# Kif1b, Kinesin-like protein KIF1B, Rattus norvegicus

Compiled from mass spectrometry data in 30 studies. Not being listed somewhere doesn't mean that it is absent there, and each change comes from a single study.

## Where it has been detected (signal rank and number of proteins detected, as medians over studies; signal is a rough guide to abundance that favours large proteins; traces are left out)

• liver microtissues: no. 86 of 880 (1 study)
• PC12 cells: no. 1100 of 3600 (3 studies, 410 to 1600)
• heart: no. 1400 of 5500 (4 studies, 850 to 2600)
• cardiomyocytes: no. 1600 of 5500 (1 study)
• frontal cortex: no. 2000 of 6700 (1 study)
• brain: no. 1500 of 2800 (3 studies, 1300 to 4400)
• liver: no. 2000 of 4100 (5 studies, 880 to 2600)
• primitive heart tube: no. 2600 of 7100 (1 study)
• lateral septum: no. 1900 of 3800 (1 study)
• trigeminal ganglion: no. 2200 of 4800 (1 study)
• spermatids: no. 2300 of 4200 (1 study)
• spinal cord: no. 2900 of 5700 (4 studies, 1500 to 3900)
• spermatocytes: no. 2500 of 4300 (1 study)
• heart primordium: no. 3300 of 7200 (1 study)
• Sertoli cells: no. 2600 of 4400 (1 study)
• neurointermediate lobe of pituitary: no. 3800 of 7800 (1 study)
• NR8383 cells: no. 3500 of 6000 (1 study)
• kidney: no. 4100 of 7600 (2 studies, 4000 to 4200)
• bone marrow mesenchymal stromal cells: no. 4900 of 7300 (1 study)

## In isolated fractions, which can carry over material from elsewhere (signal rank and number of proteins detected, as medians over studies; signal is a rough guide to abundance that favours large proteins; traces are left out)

• L6 myoblasts, membranes: no. 1700 of 6200 (1 study)

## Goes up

• 3 days of differentiation vs undifferentiated myoblasts, in membrane-enriched fraction of rat L6 myoblast cell line differentiated into myotubes: 1.4× (n=3)
• 7-day myotubes vs undifferentiated myoblasts, in membrane-enriched fraction of rat L6 myoblast cell line differentiated into myotubes: 1.5× (n=3)

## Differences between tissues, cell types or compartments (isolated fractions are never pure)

• liver vs brain, in Rattus norvegicus: 5.6× lower (n=8, technical repeats)
• skeletal muscle vs liver, both fresh frozen, in Rattus norvegicus: 2.9× higher (n=4)

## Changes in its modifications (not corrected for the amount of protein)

• S1054 phosphorylation (O88658): hyperosmotic stress vs untreated, in differentiated rat L6 myotubes: 3.4× lower (n=3)
• S1057 phosphorylation (O88658): hyperosmotic stress vs untreated, in differentiated rat L6 myotubes: 3.4× lower (n=3)
• S1603 phosphorylation (O88658): aripiprazole vs untreated, in differentiated rat L6 myotubes: 3.8× higher (n=4)
• S1605 phosphorylation (O88658): DNP vs untreated, in differentiated rat L6 myotubes: quantified only in DNP (n=4)
• S1605 phosphorylation (O88658): aripiprazole vs untreated, in differentiated rat L6 myotubes: quantified only in aripiprazole (n=4)